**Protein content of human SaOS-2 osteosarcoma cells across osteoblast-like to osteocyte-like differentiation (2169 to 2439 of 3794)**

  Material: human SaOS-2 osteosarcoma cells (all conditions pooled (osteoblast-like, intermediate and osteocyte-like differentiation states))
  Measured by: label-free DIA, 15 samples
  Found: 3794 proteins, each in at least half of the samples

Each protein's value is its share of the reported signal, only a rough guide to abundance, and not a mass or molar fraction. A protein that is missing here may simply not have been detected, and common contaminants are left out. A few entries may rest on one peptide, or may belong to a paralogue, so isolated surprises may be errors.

| Rank | Gene | Abundance (ppm) | Found in |
| --- | --- | --- | --- |
| 2169 | PTGR2 | 66 | 15/15 |
| 2170 | TFG | 66 | 11/15 |
| 2171 | MED10 | 66 | 15/15 |
| 2172 | ASCC3 | 66 | 15/15 |
| 2173 | LIG3 | 66 | 15/15 |
| 2174 | SUGP1 | 66 | 15/15 |
| 2175 | CXXC5 | 66 | 14/15 |
| 2176 | MRPS11 | 66 | 11/15 |
| 2177 | ZFAND1 | 66 | 14/15 |
| 2178 | THEM6 | 66 | 12/15 |
| 2179 | NPLOC4 | 66 | 14/15 |
| 2180 | ZNF451 | 66 | 15/15 |
| 2181 | PRIM2 | 65 | 15/15 |
| 2182 | CHD1 | 65 | 15/15 |
| 2183 | GOLPH3L | 65 | 15/15 |
| 2184 | WDR55 | 65 | 13/15 |
| 2185 | RAB9A | 65 | 13/15 |
| 2186 | PODXL2 | 65 | 14/15 |
| 2187 | UBE2Q1 | 65 | 15/15 |
| 2188 | EMILIN3 | 65 | 15/15 |
| 2189 | NAXE | 65 | 15/15 |
| 2190 | BLOC1S4 | 65 | 15/15 |
| 2191 | USP8 | 65 | 12/15 |
| 2192 | PYM1 | 65 | 14/15 |
| 2193 | SRPX2 | 65 | 10/15 |
| 2194 | CPSF7 | 65 | 12/15 |
| 2195 | ZNF598 | 64 | 15/15 |
| 2196 | DNLZ | 64 | 14/15 |
| 2197 | ESF1 | 64 | 15/15 |
| 2198 | AAGAB | 64 | 15/15 |
| 2199 | THTPA | 64 | 15/15 |
| 2200 | THNSL1 | 64 | 10/15 |
| 2201 | CTHRC1 | 64 | 11/15 |
| 2202 | CCDC50 | 64 | 14/15 |
| 2203 | DDX49 | 64 | 15/15 |
| 2204 | CDKN2C | 64 | 15/15 |
| 2205 | ALG2 | 64 | 15/15 |
| 2206 | DCTN4 | 64 | 15/15 |
| 2207 | ACADSB | 64 | 12/15 |
| 2208 | SEC23IP | 64 | 15/15 |
| 2209 | MIOS | 64 | 15/15 |
| 2210 | EXOC4 | 64 | 15/15 |
| 2211 | NRP2 | 64 | 15/15 |
| 2212 | SURF4 | 64 | 15/15 |
| 2213 | MRPL27 | 64 | 13/15 |
| 2214 | POLR1B | 64 | 15/15 |
| 2215 | AIDA | 64 | 15/15 |
| 2216 | PYGO2 | 64 | 15/15 |
| 2217 | DDA1 | 64 | 15/15 |
| 2218 | LRCH1 | 64 | 15/15 |
| 2219 | MRPL28 | 63 | 10/15 |
| 2220 | CORO1A | 63 | 15/15 |
| 2221 | MOV10 | 63 | 15/15 |
| 2222 | OSBPL9 | 63 | 15/15 |
| 2223 | KIF11 | 63 | 15/15 |
| 2224 | LLGL1 | 63 | 15/15 |
| 2225 | DAPK3 | 63 | 15/15 |
| 2226 | OSBPL8 | 63 | 12/15 |
| 2227 | INPP1 | 63 | 14/15 |
| 2228 | SLAIN2 | 63 | 15/15 |
| 2229 | SUCLG1 | 63 | 13/15 |
| 2230 | VBP1 | 63 | 15/15 |
| 2231 | TAF5 | 63 | 15/15 |
| 2232 | CBR3 | 63 | 15/15 |
| 2233 | ZW10 | 63 | 15/15 |
| 2234 | BCAM | 63 | 15/15 |
| 2235 | TM9SF2 | 63 | 14/15 |
| 2236 | CD58 | 63 | 14/15 |
| 2237 | SUSD5 | 63 | 9/15 |
| 2238 | SLC35B2 | 62 | 15/15 |
| 2239 | RBM27 | 62 | 15/15 |
| 2240 | LZTS1 | 62 | 15/15 |
| 2241 | KIDINS220 | 62 | 13/15 |
| 2242 | NQO2 | 62 | 15/15 |
| 2243 | CHURC1 | 62 | 13/15 |
| 2244 | NT5DC3 | 62 | 13/15 |
| 2245 | GFER | 62 | 12/15 |
| 2246 | MAP4K5 | 62 | 15/15 |
| 2247 | SNTA1 | 62 | 15/15 |
| 2248 | FXR2 | 62 | 13/15 |
| 2249 | HIRA | 62 | 15/15 |
| 2250 | CDK2 | 62 | 15/15 |
| 2251 | GBP1 | 62 | 15/15 |
| 2252 | IAH1 | 62 | 14/15 |
| 2253 | FAM76B | 62 | 14/15 |
| 2254 | TRIM24 | 62 | 15/15 |
| 2255 | PDRG1 | 62 | 15/15 |
| 2256 | AKT1S1 | 62 | 15/15 |
| 2257 | NUDT16 | 62 | 14/15 |
| 2258 | CCDC71L | 62 | 15/15 |
| 2259 | TAMM41 | 62 | 9/15 |
| 2260 | OSBP | 61 | 15/15 |
| 2261 | TJAP1 | 61 | 14/15 |
| 2262 | PYGM | 61 | 15/15 |
| 2263 | SCFD2 | 61 | 15/15 |
| 2264 | PRPF38B | 61 | 15/15 |
| 2265 | IGSF8 | 61 | 15/15 |
| 2266 | ANAPC10 | 61 | 14/15 |
| 2267 | EMC10 | 61 | 11/15 |
| 2268 | CASKIN2 | 61 | 15/15 |
| 2269 | MED28 | 61 | 15/15 |
| 2270 | PLS1 | 61 | 12/15 |
| 2271 | YPEL5 | 61 | 15/15 |
| 2272 | FH | 61 | 15/15 |
| 2273 | PHPT1 | 61 | 15/15 |
| 2274 | HSPA8 | 61 | 11/15 |
| 2275 | TOE1 | 61 | 15/15 |
| 2276 | C1orf52 | 61 | 9/15 |
| 2277 | SLC25A25 | 61 | 13/15 |
| 2278 | SLC12A4 | 61 | 13/15 |
| 2279 | MRPS33 | 61 | 10/15 |
| 2280 | SMAD2 | 61 | 15/15 |
| 2281 | PSMG3 | 60 | 15/15 |
| 2282 | LLPH | 60 | 15/15 |
| 2283 | LRCH2 | 60 | 15/15 |
| 2284 | POFUT2 | 60 | 15/15 |
| 2285 | MTPAP | 60 | 10/15 |
| 2286 | MRPS21 | 60 | 12/15 |
| 2287 | ZC3H15 | 60 | 15/15 |
| 2288 | METTL1 | 60 | 15/15 |
| 2289 | TTK | 60 | 15/15 |
| 2290 | SLU7 | 60 | 15/15 |
| 2291 | CCDC86 | 60 | 15/15 |
| 2292 | NAF1 | 60 | 9/15 |
| 2293 | PELO | 60 | 15/15 |
| 2294 | UCKL1 | 60 | 15/15 |
| 2295 | KIRREL1 | 60 | 14/15 |
| 2296 | NCOR2 | 60 | 15/15 |
| 2297 | NCS1 | 60 | 15/15 |
| 2298 | BRD7 | 60 | 15/15 |
| 2299 | INIP | 60 | 13/15 |
| 2300 | NMI | 60 | 15/15 |
| 2301 | KPNA1 | 59 | 15/15 |
| 2302 | EIF4B | 59 | 14/15 |
| 2303 | HNRNPLL | 59 | 15/15 |
| 2304 | CRTC2 | 59 | 15/15 |
| 2305 | MED23 | 59 | 15/15 |
| 2306 | RRP15 | 59 | 14/15 |
| 2307 | PALM2AKAP2 | 59 | 14/15 |
| 2308 | LNPEP | 59 | 15/15 |
| 2309 | RICTOR | 59 | 13/15 |
| 2310 | EIF4G2 | 59 | 15/15 |
| 2311 | CIAO1 | 59 | 15/15 |
| 2312 | MELTF | 59 | 15/15 |
| 2313 | MRPL54 | 59 | 13/15 |
| 2314 | COPS3 | 59 | 14/15 |
| 2315 | PPP2R5E | 59 | 15/15 |
| 2316 | CDK5RAP3 | 59 | 13/15 |
| 2317 | SRBD1 | 59 | 15/15 |
| 2318 | TRAPPC6B | 59 | 11/15 |
| 2319 | MECP2 | 59 | 15/15 |
| 2320 | CNNM3 | 59 | 15/15 |
| 2321 | UQCRHL/UQCRH | 59 | 15/15 |
| 2322 | FSTL1 | 59 | 14/15 |
| 2323 | TOR3A | 59 | 12/15 |
| 2324 | PLEKHF2 | 59 | 14/15 |
| 2325 | CHCHD4 | 59 | 15/15 |
| 2326 | VDAC2 | 58 | 11/15 |
| 2327 | CYBRD1 | 58 | 13/15 |
| 2328 | LDB1 | 58 | 15/15 |
| 2329 | SSU72 | 58 | 14/15 |
| 2330 | RTN4IP1 | 58 | 11/15 |
| 2331 | CRK | 58 | 15/15 |
| 2332 | TGFBRAP1 | 58 | 15/15 |
| 2333 | AGO2 | 58 | 15/15 |
| 2334 | MBOAT7 | 58 | 13/15 |
| 2335 | GUF1 | 58 | 12/15 |
| 2336 | UFM1 | 58 | 15/15 |
| 2337 | DAGLB | 58 | 15/15 |
| 2338 | NLN | 58 | 15/15 |
| 2339 | PDK3 | 58 | 13/15 |
| 2340 | APOOL | 58 | 14/15 |
| 2341 | ANKLE2 | 58 | 15/15 |
| 2342 | CXADR | 58 | 15/15 |
| 2343 | SNIP1 | 58 | 14/15 |
| 2344 | NUDT9 | 58 | 11/15 |
| 2345 | SMPD1 | 58 | 14/15 |
| 2346 | TSR1 | 58 | 15/15 |
| 2347 | CDK2AP1 | 58 | 15/15 |
| 2348 | C8orf33 | 58 | 15/15 |
| 2349 | AARSD1 | 58 | 15/15 |
| 2350 | QNG1 | 58 | 15/15 |
| 2351 | TYMS | 58 | 15/15 |
| 2352 | NXT1 | 57 | 15/15 |
| 2353 | GLIS1 | 57 | 15/15 |
| 2354 | INCENP | 57 | 15/15 |
| 2355 | TRMT10C | 57 | 12/15 |
| 2356 | ZWINT | 57 | 15/15 |
| 2357 | COMMD8 | 57 | 15/15 |
| 2358 | NME1 | 57 | 14/15 |
| 2359 | DNPH1 | 57 | 14/15 |
| 2360 | P4HTM | 57 | 15/15 |
| 2361 | DLX3 | 57 | 10/15 |
| 2362 | NHERF2 | 57 | 15/15 |
| 2363 | GPATCH8 | 57 | 14/15 |
| 2364 | SURF1 | 57 | 11/15 |
| 2365 | JUND | 57 | 14/15 |
| 2366 | BORCS5 | 57 | 15/15 |
| 2367 | TIGAR | 57 | 13/15 |
| 2368 | EXOG | 57 | 11/15 |
| 2369 | CDK1 | 57 | 14/15 |
| 2370 | ACSS2 | 57 | 15/15 |
| 2371 | ARAP1 | 57 | 14/15 |
| 2372 | TWNK | 57 | 10/15 |
| 2373 | TIMP2 | 57 | 15/15 |
| 2374 | SUDS3 | 57 | 15/15 |
| 2375 | MPI | 57 | 9/15 |
| 2376 | NUB1 | 57 | 13/15 |
| 2377 | MPP2 | 57 | 15/15 |
| 2378 | ATAT1 | 56 | 15/15 |
| 2379 | CHCHD5 | 56 | 15/15 |
| 2380 | WDR48 | 56 | 15/15 |
| 2381 | NDRG3 | 56 | 15/15 |
| 2382 | PDE4DIP | 56 | 10/15 |
| 2383 | PCGF6 | 56 | 15/15 |
| 2384 | SEC24A | 56 | 15/15 |
| 2385 | EIF4EBP1 | 56 | 11/15 |
| 2386 | CCDC6 | 56 | 15/15 |
| 2387 | RFK | 56 | 12/15 |
| 2388 | CSNK2B | 56 | 11/15 |
| 2389 | AKAP8L | 56 | 15/15 |
| 2390 | MRPS18B | 56 | 9/15 |
| 2391 | MAN2B2 | 56 | 15/15 |
| 2392 | SEPTIN10 | 56 | 15/15 |
| 2393 | RDH11 | 56 | 15/15 |
| 2394 | ACOT11 | 56 | 13/15 |
| 2395 | CUL5 | 56 | 15/15 |
| 2396 | ARL6IP5 | 56 | 8/15 |
| 2397 | PPM1E | 56 | 15/15 |
| 2398 | INTS1 | 56 | 15/15 |
| 2399 | PLCD1 | 56 | 14/15 |
| 2400 | NMRAL1 | 56 | 14/15 |
| 2401 | XPA | 56 | 14/15 |
| 2402 | PTP4A2/PTP4A1 | 56 | 15/15 |
| 2403 | FASTKD2 | 55 | 13/15 |
| 2404 | STXBP1 | 55 | 11/15 |
| 2405 | ITGA5 | 55 | 15/15 |
| 2406 | KIAA1217 | 55 | 15/15 |
| 2407 | PNO1 | 55 | 15/15 |
| 2408 | ZC3H18 | 55 | 15/15 |
| 2409 | SMC5 | 55 | 15/15 |
| 2410 | PLRG1 | 55 | 14/15 |
| 2411 | BTAF1 | 55 | 15/15 |
| 2412 | EIF3G | 55 | 9/15 |
| 2413 | RPL7L1 | 55 | 12/15 |
| 2414 | WDR11 | 55 | 15/15 |
| 2415 | YBX3 | 55 | 15/15 |
| 2416 | SMG9 | 55 | 14/15 |
| 2417 | CHAC2 | 55 | 15/15 |
| 2418 | POU2F1 | 55 | 15/15 |
| 2419 | SGTB | 55 | 12/15 |
| 2420 | TSPAN15 | 55 | 15/15 |
| 2421 | RAB24 | 55 | 15/15 |
| 2422 | HEATR3 | 55 | 15/15 |
| 2423 | GOLGA4 | 54 | 15/15 |
| 2424 | VPS18 | 54 | 13/15 |
| 2425 | EZH2 | 54 | 13/15 |
| 2426 | PTAR1 | 54 | 15/15 |
| 2427 | WDFY1 | 54 | 14/15 |
| 2428 | BOD1L1 | 54 | 15/15 |
| 2429 | PACSIN3 | 54 | 13/15 |
| 2430 | RPS6KA1 | 54 | 15/15 |
| 2431 | INTS5 | 54 | 15/15 |
| 2432 | ZFAND5 | 54 | 9/15 |
| 2433 | NAA35 | 54 | 15/15 |
| 2434 | ITSN1 | 54 | 8/15 |
| 2435 | PPP2R2A | 54 | 15/15 |
| 2436 | TUBAL3 | 54 | 10/15 |
| 2437 | VIRMA | 54 | 15/15 |
| 2438 | COMMD9 | 54 | 15/15 |
| 2439 | TRAPPC1 | 54 | 14/15 |